## gnu CG5272 protein in Drosophila melanogaster

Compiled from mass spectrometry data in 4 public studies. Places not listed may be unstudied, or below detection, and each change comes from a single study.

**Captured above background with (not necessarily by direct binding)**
• meta-loop anchor L34_A39 DNA vs control DNA pull-down — DNA pull-downs of in vitro assembled chromatin from Drosophila melanogaster embryo extract incubated with adult head nuclear extract — 2x (n=3)
• Vasa-GFP pull-down vs GFP alone — anti-GFP pull-downs from ovaries of transgenic Drosophila melanogaster flies — 4.2x (n=3)
• H2A.Z-FlagHA pull-down vs control pull-down — anti-FLAG pull-downs from Drosophila melanogaster ovaries — quantified only in H2A.Z bait (n=3)

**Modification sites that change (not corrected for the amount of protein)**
• K114 SUMOylation (diGly remnant on lysine) (Q9VUI0): 6xHis-SUMO-TR pull-down vs wild-type control pull-down — ovaries of adult Drosophila melanogaster, Ni-affinity purified and K-GG enriched — 5.5x higher (n=3)